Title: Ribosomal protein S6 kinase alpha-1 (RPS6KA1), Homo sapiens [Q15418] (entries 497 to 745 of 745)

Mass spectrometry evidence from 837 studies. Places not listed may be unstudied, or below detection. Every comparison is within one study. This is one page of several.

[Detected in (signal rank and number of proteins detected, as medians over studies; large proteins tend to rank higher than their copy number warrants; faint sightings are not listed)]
- A549-ACE2 cells: no. 3700 of 5400 (2 studies, 3500 to 3800)
- IMR-90 cells: no. 4300 of 7500 (1 study)
- OPM-2 cells: no. 4500 of 8100 (1 study)
- temporal cortex: no. 3700 of 5300 (1 study)
- liver sinusoidal endothelial cells: no. 4200 of 6800 (1 study)
- pancreatic neuroendocrine neoplasm: no. 4200 of 7000 (1 study)
- ovarian tumor: no. 4300 of 7300 (3 studies, 2000 to 4400)
- T-REx-293 cells: no. 4800 of 8900 (1 study)
- exocrine pancreas: no. 4200 of 6700 (1 study)
- bone marrow plasma cells: no. 4000 of 5900 (1 study)
- A549-ACE2 cells (Homo sapiens with Severe acute respiratory syndrome coronavirus 2): no. 4000 of 6000 (2 studies, 3700 to 4200)
- vertebra: no. 3900 of 5700 (1 study)
- iPSC-derived midbrain progenitor cells: no. 4200 of 6700 (1 study)
- double-positive cells: no. 4000 of 5800 (1 study)
- SK-MEL-2 cells: no. 4300 of 6600 (1 study)
- melanoma: no. 4700 of 7400 (2 studies, 4600 to 4700)
- glioblastoma cells: no. 4700 of 7200 (3 studies, 1900 to 6500)
- synovial membrane: no. 4700 of 7000 (1 study)
- RD cells: no. 5100 of 7700 (2 studies, 3500 to 6600)
- medulloblastoma: no. 5400 of 8200 (1 study)
- endothelial colony forming cells: no. 5500 of 8300 (1 study)
- medulloblastoma tumor: no. 5500 of 8300 (1 study)
- brain endothelial cells: no. 5600 of 8500 (1 study)
- HUVEC: no. 5800 of 8900 (2 studies, 5700 to 5900)
- aortic endothelial cells: no. 6000 of 8600 (1 study)

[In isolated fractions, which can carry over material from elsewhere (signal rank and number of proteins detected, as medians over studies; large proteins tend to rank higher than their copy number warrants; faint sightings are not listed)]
- MOLM-13 cells, mitochondria: no. 260 of 2100 (1 study)
- MDS-L cells, nucleus: no. 380 of 2400 (1 study)
- brain white matter, myelin: no. 570 of 4600 (1 study)
- MOLM-14 cells, extracellular vesicles: no. 690 of 2800 (1 study)
- BV-173 cells, cell surface: no. 730 of 2500 (1 study)
- naive pluripotent stem cells, chromatin: no. 1200 of 5600 (1 study)
- Jurkat cells, extracellular vesicles: no. 1100 of 4600 (1 study)
- spinal cord, synaptoneurosomes: no. 1200 of 5500 (1 study)
- BLaER1 cells, chromatin: no. 1100 of 4800 (1 study)
- amniotic fluid, extracellular vesicles: no. 970 of 3400 (1 study)
- K562 cells, lysosomal insoluble fraction: no. 1100 of 3600 (1 study)
- bronchial epithelial cells, mucus: no. 1100 of 4000 (1 study)
- HBEC34-KT cells, culture medium: no. 1400 of 5000 (1 study)
- metastatic melanoma tissue, extracellular vesicles: no. 1700 of 6000 (1 study)

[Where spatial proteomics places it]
- cytosol: U2OS cells, HEK293 cells, SGBS preadipocytes, A549 cells
- cytosol, including cytoskeleton: HCC827 cells, MCF7 cells, NCI-H322 cells, U251 cells

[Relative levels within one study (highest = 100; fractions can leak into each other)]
- HCC70 cells 100, SK-BR-3 cells 70, HCC1954 cells 63, LCC2 cells 56, down to BT-549 cells 43
- MDA-MB-468 cells 100, HCC1599 cells 76, HCC2157 cells 73, HCC1937 cells 67, down to MDA-MB-453 cells 28
- induced pluripotent stem cells 100, embryoid bodies 86, foreskin fibroblasts 18
- embryoid bodies 100, embryonic stem cells 91, foreskin fibroblasts 52
- BEL-1 cells cell surface 100, SEM cells cell surface 73, KOPN-8 cells cell surface 69, BV-173 cells cell surface 57, down to SUP-B15 cells cell surface 11
- SKM-1 cells 100, MOLM-13 cells 88, U-937 cells 83, MV4-11 cells 81, down to Kasumi-1 cells 22
- A375 cells 100, SK-MEL-1 cells 73, G-361 cells 59, RPMI-7951 cells 43, down to SK-MEL-3 cells 31
- TALL-104 cells 100, MN-60 cells 56, Kasumi-10 cells 50, CCRF-SB cells 49, down to BE-13 cells 11
- MOLT-16 cells 100, SEM cells 99, CCRF-SB cells 98, REH cells 89, down to HPB-ALL cells 24
- COR-L24 cells 100, TT cells 56, KYSE-270 cells 50, SU.86.86 cells 34
- PNT2 cells membranes 100, Caco-2 cells membranes 20
- induced pluripotent stem cells 100, iPSC-derived endothelial cells 14
- CAL-33 cells 100, Jurkat cells 34, HEK293T cells 32, SK-N-AS cells 18
- HCT116 cells 100, U2OS cells 84, HEK293T cells 61, RPE1 cells 44
- HuH-6 cells 100, HepG2 cells 60, PLC/PRF/5 cells 55, PH5CH hepatocytes 41, down to SNU-387 cells 5
- A431 cells 100, MCF7 cells 71, K562 cells 65, NCI-H2030 cells 55, down to BLM cells 17
- HPAC cells 100, SW1990 cells 91, AsPC-1 cells 91, PANC-1 cells 82, down to MIA PaCa-2 cells 39
- Huh-6 cells 100, HepG2 cells 60, PLC/PRF/5 cells 55, PH5CH cells 40, down to SNU-387 cells 5
- JHOC-5 cells 100, IGROV1 cells 84, KURAMOCHI cells 77, CaOV3 cells 64, down to NIH:OVCAR-3 cells 18
- fractions of neural stem cells: cytosol 100, whole 77, nucleus 37
- NOMO-1 cells 100, MOLM-16 cells 49, K562 cells 44
- fractions of HEK293T cells: whole 100, microsomes 62, REEP5-positive ER membrane vesicles 37
- fractions of HEK293T cells: whole 100, microsomes 57, SEC61b-positive ER membrane vesicles 37

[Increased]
- triple-negative breast tumor vs matched adjacent non-tumor tissue, in surgically resected breast tissue from patients with triple-negative breast cancer: 1.7x (n=9)
- SARS-CoV-2 infection (24 h) vs mock, in human Calu-3 cells: 1.8x (n=3)
- differentiated cells vs stem cells, in differentiated epithelial cells of human colon organoids grown in vitro vs stem cells of human colon organoids grown in vitro: 1.8x (n=3)
- 5 µM DDI199 (48 h) vs untreated, in patient-derived GNS166 glioma stem cells: 3x (n=3)
- BRG1 knockout after 8 months vs early time point, in human HCT116 colorectal cancer cells: 1.4x (n=2)
- 14 days on 3D PDMS scaffolds vs day 0, in CD34-positive hematopoietic stem cells from mobilized peripheral blood of healthy donors, expanded in vitro: 1.6x (n=4)
- HCMV infection (72 h) vs mock, in ZAP knockout cells, in human HFF-1 foreskin fibroblasts: quantified only in KO HCMV 72h (n=4)
- PSTK knockout vs wild type, both treated with BSO, in human HT-1080 cells: 1.6x (n=5)
- iPSC 201B7 vs parental dermal fibroblasts, in human induced pluripotent stem cells 201B7 vs human dermal fibroblasts HDF1388 in culture: quantified only in iPSC (n=3)
- basal-out suspension culture vs Matrigel culture, both in differentiation medium for 6 days, in human jejunal enteroids derived from adult stem cells: 1.6x (n=4)
- apical-out suspension culture vs Matrigel culture, both in differentiation medium for 6 days, in human jejunal enteroids derived from adult stem cells: 2.1x (n=4)
- chronic BRAF-inhibitor resistant vs parental, both DMSO-treated, in human K029A melanoma cells: 1.3x (n=3)
- tamoxifen-resistant (TAMR) vs parental, both serum-starved and unstimulated, in human MCF7 breast cancer cells: 1.6x (n=3)
- long-term estrogen deprivation vs parental regular medium, in human MCF7 breast cancer cells: 1.7x (n=3)
- radioresistant vs parental (radiosensitive), in human MDA-MB-231 triple-negative breast cancer cells: 1.9x (n=3)
- palbociclib alone (enlarged) vs palbociclib plus Torin1 for 6 days, in human RPE1 cells arrested in G1 with palbociclib: 1.9x (n=3)
- enlarged cells vs contact-inhibited cells, both in palbociclib for 6 days, in human RPE1 cells arrested in G1 with palbociclib: 1.6x (n=3)
- periprosthetic joint infection vs non-infectious arthroplasty failure, in sonicate fluid from arthroplasty components removed at revision surgery from people: 5.9x (n=24)
- prostratin vs untreated, in human U1 promonocytic cells latently infected with HIV-1: 1.5x (n=3)
- H2O2 (20 min) vs untreated, in chromatin fraction of human U2OS cells: 3x (n=4)
- H2O2 (60 min) vs untreated, in chromatin fraction of human U2OS cells: 3.2x (n=4)
- reconditioning with whole blood vs decellularized, in tissue-engineered human veins: 1.5x (n=15)
- etoposide-resistant WERI-ETOR vs parental WERI-RB1, in human WERI-RB1 retinoblastoma cells: 1.9x (n=5)

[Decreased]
- 22Rv1 prostate cancer cells vs benign RWPE-1 cells, both in MEM, in human 22Rv1 prostate cancer cells vs human RWPE-1 benign prostate epithelial cells: 1.7x (n=3)
- thalidomide-degrader-resistant vs parental, in human A1847 ovarian cancer cells: 2.1x (n=4)
- CR-1-31-B (10 nM, 36 h) vs DMSO, in BRAF-inhibitor-resistant human A375R melanoma cells selected with PLX4032: 1.6x (n=4)
- term vs second trimester gestation, in extracellular vesicles isolated from human amniotic fluid: 2.9x (n=6)
- EBV infection (2 days) vs uninfected, in primary B cells isolated from human peripheral blood and cultured: 1.4x (n=3)
- EBV infection (4 days) vs uninfected, in primary B cells isolated from human peripheral blood and cultured: 1.4x (n=3)
- EBV infection (7 days) vs uninfected, in primary B cells isolated from human peripheral blood and cultured: 1.6x (n=3)
- EBV infection (14 days) vs uninfected, in primary B cells isolated from human peripheral blood and cultured: 1.7x (n=3)
- EBV infection (28 days) vs uninfected, in primary B cells isolated from human peripheral blood and cultured: 1.9x (n=3)
- ML-792 (SUMOi) vs DMSO, 24 h after induction, in chromatin fraction of human BLaER1 cells: 1.7x (n=3)
- ARDS vs healthy control, in sorted CD14++CD16- classical blood monocytes of adults: 4.1x (n=4)
- c9+FTLD-TDP vs healthy control, in brain tissue from human donors: 2.7x (n=10)
- AML1-ETO-positive vs AML1-ETO-negative AML, in CD34+ bone marrow cells from adults with acute myeloid leukemia: 9.6x (n=4)
- day 25 vs day 0 of differentiation, in human cerebral organoids derived from stem cells: 1.4x (n=4)
- day 43 vs day 0 of differentiation, in human cerebral organoids derived from stem cells: 1.9x (n=4)
- day 70 vs day 0 of differentiation, in human cerebral organoids derived from stem cells: 1.8x (n=4)
- day 120 vs day 0 of differentiation, in human cerebral organoids derived from stem cells: 2x (n=4)
- primary colorectal cancer tumour vs normal colon tissue, in formalin-fixed paraffin-embedded tissue from colorectal cancer patients: 1.7x (n=16)
- primary colorectal carcinoma vs normal adjacent mucosa, in colon tissue of patients with metastatic colorectal cancer: 1.9x (n=4)
- cortical organoids (IDMA medium) vs undifferentiated iPSCs, in 10-week cortical organoids differentiated from human induced pluripotent stem cells vs human induced pluripotent stem cells (UCLiOO017-A-1 line): 4.5x (n=3)
- cortical organoids (BrainPhys medium) vs undifferentiated iPSCs, in 10-week cortical organoids differentiated from human induced pluripotent stem cells vs human induced pluripotent stem cells (UCLiOO017-A-1 line): 3x (n=3)
- invasive carcinoma vs FOXJ1-negative epithelium, in laser-microdissected epithelial cells from human fallopian tube lesions and high-grade serous carcinoma: 1.6x (n=6)
- CSC-enriched spheroids in serum-free 3D culture vs adherent parental cells in serum-containing medium, in human HCT116 colorectal cancer cells: 2.4x (n=3)
- day 20 of HC3X differentiation vs day 0 undifferentiated, in human induced pluripotent stem cells undergoing hepatogenic differentiation: 1.7x (n=4)
- Inflachromene (5 days) vs untreated, in proliferative early-passage human IMR90 lung fibroblasts: 1.6x (n=3)
- day 4 vs day 0 of neuronal differentiation, in H9 human embryonic stem cells differentiating into induced neurons by NGN2 induction: 1.4x (n=2)
- day 6 vs day 0 of neuronal differentiation, in H9 human embryonic stem cells differentiating into induced neurons by NGN2 induction: 2.1x (n=2)
- day 8 vs day 0 of neuronal differentiation, in H9 human embryonic stem cells differentiating into induced neurons by NGN2 induction: 2.4x (n=2)
- day 10 vs day 0 of neuronal differentiation, in H9 human embryonic stem cells differentiating into induced neurons by NGN2 induction: 2.6x (n=2)
- day 12 vs day 0 of neuronal differentiation, in H9 human embryonic stem cells differentiating into induced neurons by NGN2 induction: 3.1x (n=2)
- 9 days of differentiation vs undifferentiated iPSCs, in human iPSC-derived NGN2-induced glial-free excitatory neurons (igNeurons) differentiated from iPSCs: 2.3x (n=3)
- day 7 of neuronal induction vs undifferentiated iPSCs, in human iPSC-derived cells carrying doxycycline-inducible NGN2, cultured feeder-free: 2.1x (n=3)
- day 14 of neuronal induction vs undifferentiated iPSCs, in human iPSC-derived cells carrying doxycycline-inducible NGN2, cultured feeder-free: 1.8x (n=3)
- day 60 vs day 5 of maturation, wild type, in human iPSC-derived cardiomyocytes: 17x (n=3)
- day 60 vs day 5 of maturation, cTnC D65A mutant, in human iPSC-derived cardiomyocytes: 9.2x (n=3)
- iPSC-derived endothelial cells (day 21) vs undifferentiated iPSCs, in human iPSC-derived endothelial cells vs human induced pluripotent stem cells: 6.6x (n=3)
- IFNγ plus LPS (48 h) vs untreated, in macrophages differentiated from human induced pluripotent stem cells: 1.6x (n=3)
- day 3 of neuronal differentiation vs undifferentiated iPSCs, in human KOLF2.1J iPSCs differentiated into neurons in culture: 1.8x (n=5)
- day 7 of neuronal differentiation vs undifferentiated iPSCs, in human KOLF2.1J iPSCs differentiated into neurons in culture: 2.7x (n=5)
- day 10 of neuronal differentiation vs undifferentiated iPSCs, in human KOLF2.1J iPSCs differentiated into neurons in culture: 2.5x (n=5)
- day 14 of neuronal differentiation vs undifferentiated iPSCs, in human KOLF2.1J iPSCs differentiated into neurons in culture: 2.2x (n=5); this study has 2 more such comparisons
- day 5 vs day 0 of doxycycline-induced NGN3 differentiation, in human NGN3-inducible iPSC-derived neurons (NGN3m line) differentiated in culture: 1.8x (n=3)
- day 5 vs day 3 of doxycycline-induced NGN3 differentiation, in human NGN3-inducible iPSC-derived neurons (NGN3m line) differentiated in culture: 1.8x (n=3)
- day 7 of differentiation vs day 0 iPSCs, in human Ff-I01 iPSCs differentiated into hepatocyte-like cells in 2D culture: 2.2x (n=3)
- day 9 of differentiation vs day 0 iPSCs, in human Ff-I01 iPSCs differentiated into hepatocyte-like cells in 2D culture: 2x (n=3)
- day 11 of differentiation vs day 0 iPSCs, in human Ff-I01 iPSCs differentiated into hepatocyte-like cells in 2D culture: 2.9x (n=3)
- day 13 of differentiation vs day 0 iPSCs, in human Ff-I01 iPSCs differentiated into hepatocyte-like cells in 2D culture: 4.2x (n=3); this study has 2 more such comparisons
- imatinib-resistant ImR vs parental K562, both drug-free, in human K562 chronic myeloid leukemia cells and their imatinib-resistant derivative ImR: 1.6x (n=4)
- LNCaP prostate cancer cells vs benign RWPE-1 cells, both in MEM, in human LNCaP prostate cancer cells vs human RWPE-1 benign prostate epithelial cells: 1.8x (n=3)
- TGF-β1 (10 days) vs untreated, in human MCF10A cells: 1.6x (n=2)
- 100 nM crenolanib vs DMSO control, in extracellular vesicles secreted by human MOLM-14 acute myeloid leukemia cells: 1.5x (n=3)
- 10 nM crenolanib plus 50 nM HPI-1 vs DMSO control, in extracellular vesicles secreted by human MOLM-14 acute myeloid leukemia cells: 1.5x (n=3)
- long-term zinc treatment vs untreated, in human PC-3 prostate cancer cells: 1.6x (n=3)
- retinoic acid (7 days) vs vehicle, in human SH-SY5Y neuroblastoma cells: quantified only in vehicle 7 d (n=3)
- differentiated vs undifferentiated, wild type, in human SH-SY5Y neuroblastoma cells: 1.6x (n=3)
- 500 nM decitabine vs untreated, in human SKOV3-IP1 ovarian cancer cells: 1.5x (n=3)
- primary ciliary dyskinesia vs cystic fibrosis before therapy, in sputum of adults and adolescents: 1.5x (n=29)
- day 90 vs day 60, in intact dorsal forebrain-enriched telencephalic organoids grown from human H9 embryonic stem cells: 1.3x (n=3)
- LPS + IFNγ (48 h) vs PBS control, in PMA-differentiated human THP-1 macrophages: 2.2x (n=4)
- TBXT-inhibiting DARPin D4 vs control DARPin E3_5, both with non-targeting sgRNA, in human UM-Chor1 chordoma cells expressing Cas9: 2.5x (n=3)
- TBXT-inhibiting DARPin D4 vs control DARPin E3_5, both with IGFBP3 knockout, in human UM-Chor1 chordoma cells expressing Cas9: 1.9x (n=3)

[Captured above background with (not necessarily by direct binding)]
- FLAG-MAPK1 pull-down vs empty vector pull-down, in anti-FLAG pull-downs from human HCT116 colon cancer cells: 11x (n=6)
- XO44 probe vs no probe, in XO44 kinase-probe pull-downs from human HEK293T cells: 41x (n=2)
- wild-type ZFP36L1-APEX2 pull-down vs GFP-APEX2 control, in streptavidin pull-downs of APEX2-labelled proteins from human HEK293T cells expressing APEX2 fusion constructs: 2.2x (n=3)
- FLAG-MAPK1 pull-down vs empty vector pull-down, in anti-FLAG pull-downs from human HKE3 colon cancer cells: 3x (n=6)
- probe XO44 (2 µM, 1 h) vs DMSO, in probe-labelled proteins enriched by NeutrAvidin pull-down from human Jurkat cells: 5.3x (n=3)
- MCAM-BirA*-HA pull-down vs Lyn11-BirA*-HA pull-down, in BioID streptavidin pull-downs from human melanoma cells: 4x (n=3)
- XO44 probe vs DMSO without probe, in streptavidin pull-downs from human MV4-11 cells: 36x (n=2)
- XO44 probe vs no-probe vehicle, in XO44 probe pull-downs from human MV4-11 cells: 12x (n=2)
- XO44 probe vs no probe, in XO44 probe pull-downs from human MV4-11 cells: 19x (n=2)
- MCL1 pull-down vs control IgG, in control siRNA cells, in immunoprecipitates from human U2OS cells: quantified only in MCL1 IP, control siRNA (n=3)
- MCL1 pull-down vs control IgG, in HUWE1 siRNA cells, in immunoprecipitates from human U2OS cells: quantified only in MCL1 IP, HUWE1 knockdown (n=3)

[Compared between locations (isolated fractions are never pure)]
- embryonal carcinoma cells vs foreskin fibroblasts, in Homo sapiens: quantified only in EC cells (n=3)
- cancer-associated fibroblasts vs cancer cell lines, in Homo sapiens: 5.2x lower (n=3)
- nucleus vs cytosol, resting cells, in Homo sapiens CD4+ T cells: 3.9x lower (n=3)
- membrane/organelle fraction vs cytosol, resting cells, in Homo sapiens CD4+ T cells: 2.9x lower (n=3)
- exomeres vs extracellular vesicle pellet, 2D culture, in conditioned medium of human DiFi colorectal cancer cells: quantified only in EV pellet 2D (n=3)
- supermeres vs extracellular vesicle pellet, 2D culture, in conditioned medium of human DiFi colorectal cancer cells: quantified only in EV pellet 2D (n=3)
- exomeres vs extracellular vesicle pellet, 3D culture, in conditioned medium of human DiFi colorectal cancer cells: quantified only in EV pellet 3D (n=3)
- supermeres vs extracellular vesicle pellet, 3D culture, in conditioned medium of human DiFi colorectal cancer cells: quantified only in EV pellet 3D (n=3)
- embryonic stem cells vs foreskin fibroblasts, in Homo sapiens: quantified only in hESCs (n=3)
- fibroblasts vs iPSCs, in Homo sapiens: 5.6x lower (n=3)
- foreskin fibroblasts vs H9 embryonic stem cells, in Homo sapiens: 1.5x lower (n=3)
- foreskin fibroblasts vs HS980 embryonic stem cells, in Homo sapiens: 1.7x lower (n=3)
- immortalized HCMEC/D3 cells vs primary HBMVEC, in Homo sapiens: 2.8x higher (n=3)
- HCT116 vs HCT15 cells, both with BSA vehicle, in Homo sapiens: 1.7x lower (n=6)
- nuclear fraction vs cytoplasmic fraction, in Homo sapiens HEK293F cells: 3.2x lower (n=4)
- microsomes vs cell lysate, in human HEK293T cells expressing cleavable epitope-tagged REEP5: 1.6x lower (n=3)
- microsomes vs cell lysate, in human HEK293T cells expressing cleavable epitope-tagged SEC61b: 1.8x lower (n=3)
- HLE cells vs PH5CH hepatocytes, in Homo sapiens: 1.9x lower (n=3)
- HT-29 cells vs iPSCs, in Homo sapiens: 1.7x higher (n=3)
- KURAMOCHI vs NIHOVCAR3 cells, in Homo sapiens: 4.3x higher (n=6)
- low-density vs normal-density neutrophils, both from G-CSF-treated donors, in Homo sapiens: 2.5x lower (n=6)
- nucleus vs whole cell input, in human neural stem cells: 2.1x lower (n=4)
- nucleus vs cytosol, in human neural stem cells: 2.7x lower (n=4)
- ductal organoids vs exocrine tissue, in Homo sapiens: 4x higher (n=2)
- PC3 vs 22RV1 cells, both vehicle controls in full medium, in Homo sapiens: 3x higher (n=2)
- skull vs pelvis, in Homo sapiens: 1.8x lower (n=15)

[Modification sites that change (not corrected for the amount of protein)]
- S363 phosphorylation (Q15418): hypoxia and glucose deprivation vs normoxia and glucose-replete, in human 5637 bladder cancer cells: 2.2x lower (n=3)
- S363 phosphorylation (Q15418): 10% serum (10 min) vs untreated, in human cardiac myocytes (HCM) in culture: 16x lower (n=4)
- S363 phosphorylation (Q15418): 10% serum (10 min) vs untreated, in human DLD-1 cells: 2.7x lower (n=4)
- S363 phosphorylation (Q15418): 10% serum (10 min) vs untreated, in human HaCaT cells: 2.4x higher (n=4)
- S363 phosphorylation (Q15418): FGF4 (1 h) vs untreated, in human MCF-7 breast cancer cells: 1.7x higher (n=3)
- S363 phosphorylation (Q15418): 10% serum (10 min) vs untreated, in human MIA PaCa-2 cells: 2.5x lower (n=4)
- S363 phosphorylation (Q15418): 10% serum (10 min) vs untreated, in human ML-1 cells: 11x lower (n=4)
- S363 phosphorylation (Q15418): DYRK1B-SFB overexpression (doxycycline, 36 h) vs DYRK1B control line, in human RPE1 epithelial cells: 1.4x higher (n=2)
- S363 and/or S369 phosphorylation (Q15418): doxycycline-induced KRAS G12D vs vehicle, in human iPSC-derived alveolar epithelial type 2 cells carrying doxycycline-inducible KRAS G12D: 2x higher (n=4)
- S369 phosphorylation (Q15418): 10% serum (10 min) vs untreated, in human BT-474 cells: 9.9x higher (n=4)
- S369 phosphorylation (Q15418): bFGF (50 ng/ml, 5 min) vs PBS, both with DMSO pretreatment, in human D425 medulloblastoma cells: 2.2x higher (n=3)
- S369 phosphorylation (Q15418): bFGF (50 ng/ml, 5 min) vs PBS, both with Prostetin pretreatment, in human D425 medulloblastoma cells: 2.6x higher (n=3)
- S369 phosphorylation (Q15418): 10% serum (10 min) vs untreated, in human DLD-1 cells: 6.5x higher (n=4)
- S369 phosphorylation (Q15418): 10% serum (10 min) vs untreated, in human HaCaT cells: 71x higher (n=4)
- S369 phosphorylation (Q15418): 10% serum (10 min) vs untreated, in human HepG2 cells: 14x higher (n=4)
- S369 phosphorylation (Q15418): 10% serum (10 min) vs untreated, in human ML-1 cells: 5.6x higher (n=4)
- S369 phosphorylation (Q15418): cisplatin for 24 h vs untreated, V5-CT45 cells, in human OVCAR5 ovarian cancer cells: 2.2x higher (n=4)
- S369 phosphorylation (Q15418): insulin (10 nM, 15 min) vs unstimulated, in human SH-SY5Y neuroblastoma cells, serum-starved for 4 h: 5.3x higher (n=5)
- S369 phosphorylation (Q15418): IGF-1 (10 nM, 15 min) vs unstimulated, in human SH-SY5Y neuroblastoma cells, serum-starved for 4 h: 8.2x higher (n=6)
- S369 phosphorylation (Q15418): 1Ins analog (10 nM, 15 min) vs unstimulated, in human SH-SY5Y neuroblastoma cells, serum-starved for 4 h: 11x higher (n=6)
- S380 phosphorylation (Q15418): 30 min anti-IgM stimulation vs unstimulated, both with DMSO solvent, in human BL-2 Burkitt lymphoma cells: 1.5x higher (n=2)
- S380 phosphorylation (Q15418): CRP-XL (10 µg/ml, 5 min) vs resting, in washed blood platelets from healthy adult volunteers: 4.2x higher (n=5)
- S380 phosphorylation (Q15418): 10% serum (10 min) vs untreated, in human cardiac myocytes (HCM) in culture: 3.6x higher (n=4)
- S380 phosphorylation (Q15418): bFGF (50 ng/ml, 5 min) vs PBS, both with DMSO pretreatment, in human D425 medulloblastoma cells: 2.5x higher (n=3)
- S380 phosphorylation (Q15418): bFGF (50 ng/ml, 5 min) vs PBS, both with Prostetin pretreatment, in human D425 medulloblastoma cells: 3.1x higher (n=3)
- S380 phosphorylation (Q15418): 10% serum (10 min) vs untreated, in human DLD-1 cells: 2.5x higher (n=4)
- S380 phosphorylation (Q15418): 10% serum (10 min) vs untreated, in human HaCaT cells: 6.7x higher (n=4)
- S380 phosphorylation (Q15418): 14H SGK inhibitor vs DMSO, both with IGF1, in human HEK293 cells: 1.7x higher (n=3)
- S380 phosphorylation (Q15418): 10% serum (10 min) vs untreated, in human HepG2 cells: 1.6x higher (n=4)
- S380 phosphorylation (Q15418): EGF 5 nM (10 min) vs unstimulated in TAMR cells, in human MCF7 breast cancer cells: 43x higher (n=3)
- S380 phosphorylation (Q15418): 10% serum (10 min) vs untreated, in human MIA PaCa-2 cells: 1.7x higher (n=4)
- S380 phosphorylation (Q15418): 10% serum (10 min) vs untreated, in human ML-1 cells: 4.5x higher (n=4)
- S380 phosphorylation (Q15418): DYRK1A(WT)-SFB overexpression vs parental, in human RPE-1 retinal pigment epithelial cells: 1.7x lower (n=4)
- S380 phosphorylation (Q15418): kinase-dead DYRK1A(K188R)-SFB vs wild-type DYRK1A-SFB overexpression, in human RPE-1 retinal pigment epithelial cells: 1.4x higher (n=4)
- S380 phosphorylation (Q15418): SCF (8 min) vs untreated, in human skin-derived mast cells cultured from skin: 7.6x higher (n=3)
- S380 phosphorylation (Q15418): SCF (30 min) vs untreated, in human skin-derived mast cells cultured from skin: 4.9x higher (n=3)
- S380 phosphorylation (Q15418): SCF (8 min) vs untreated, in human skin-derived mast cells cultured from foreskin tissue: 7.6x higher (n=3)
- S380 phosphorylation (Q15418): SCF (30 min) vs untreated, in human skin-derived mast cells cultured from foreskin tissue: 4.9x higher (n=3)
- S380 phosphorylation (Q15418): trametinib (1 µM, 2 h) vs DMSO, in human WM239a melanoma cells stably expressing BRAF V600E: 6.4x lower (n=4)
- S380 phosphorylation (Q15418): 100 nM trametinib (2 h) vs DMSO, in human WM239a melanoma cells stably transfected with empty vector: 5.5x lower (n=4)
- S45 phosphorylation (Q15418): vvDD-IL2 vaccinia virus infection vs mock, in human PANC-1 pancreatic carcinoma cells: 2.1x higher (n=4)
- S45 phosphorylation (Q15418): trametinib (1 µM, 2 h) vs DMSO, in human WM239a melanoma cells stably expressing BRAF V600E: 28x lower (n=4)
- S720 phosphorylation (Q15418): 10% serum (10 min) vs untreated, in human DLD-1 cells: 4.1x higher (n=4)
- S720 phosphorylation (Q15418): 10% serum (10 min) vs untreated, in human HaCaT cells: 45x higher (n=4)
- S720 phosphorylation (Q15418): 10% serum (10 min) vs untreated, in human ML-1 cells: 180x higher (n=4)
- S732 phosphorylation (Q15418): 10% serum (10 min) vs untreated, in human BT-474 cells: 29x higher (n=4)
- S732 phosphorylation (Q15418): bFGF (50 ng/ml, 5 min) vs PBS, both with DMSO pretreatment, in human D425 medulloblastoma cells: 2.2x higher (n=3)
- S732 phosphorylation (Q15418): bFGF (50 ng/ml, 5 min) vs PBS, both with Prostetin pretreatment, in human D425 medulloblastoma cells: 2.9x higher (n=3)
- S732 phosphorylation (Q15418): 10% serum (10 min) vs untreated, in human DLD-1 cells: 4.2x higher (n=4)
- S732 phosphorylation (Q15418): 10% serum (10 min) vs untreated, in human HaCaT cells: 1400x higher (n=4)
- S732 phosphorylation (Q15418): 10% serum (10 min) vs untreated, in human HepG2 cells: 7.5x higher (n=4)
- S732 phosphorylation (Q15418): 10% serum (10 min) vs untreated, in human ML-1 cells: 3.8x higher (n=4)
- S732 phosphorylation (Q15418): trametinib (1 µM, 2 h) vs DMSO, in human WM239a melanoma cells stably expressing BRAF V600E: 5.8x lower (n=4)
- T225 phosphorylation (Q15418): CRP-XL (10 µg/ml, 5 min) vs resting, in washed blood platelets from healthy adult volunteers: 2x lower (n=5)
- T359 phosphorylation (Q15418): 30 min anti-IgM stimulation vs unstimulated, both with DMSO solvent, in human BL-2 Burkitt lymphoma cells: 1.6x higher (n=2)
- T359 phosphorylation (Q15418): 10% serum (10 min) vs untreated, in human BT-474 cells: 26x higher (n=4)
- T359 phosphorylation (Q15418): 10% serum (10 min) vs untreated, in human DLD-1 cells: 47x higher (n=4)
- T359 phosphorylation (Q15418): 10% serum (10 min) vs untreated, in human HaCaT cells: 28x higher (n=4)
- T359 phosphorylation (Q15418): 10% serum (10 min) vs untreated, in human HepG2 cells: 13x higher (n=4)
- T359 phosphorylation (Q15418): 10% serum (10 min) vs untreated, in human ML-1 cells: 22x higher (n=4)
- T359 phosphorylation (Q15418): cisplatin for 24 h vs untreated, V5-CT45 cells, in human OVCAR5 ovarian cancer cells: 3.5x higher (n=4)
- T384 phosphorylation (Q15418): 30 min anti-IgM stimulation vs unstimulated, both with DMSO solvent, in human BL-2 Burkitt lymphoma cells: 1.7x higher (n=2)
- T384 phosphorylation (Q15418): USP7 inhibitor (2 h) vs untreated, in human retinal pigment epithelial cells: 1.3x lower (n=3)
- T384 phosphorylation (Q15418): okadaic acid vs untreated, in human retinal pigment epithelial cells: 2.6x higher (n=3)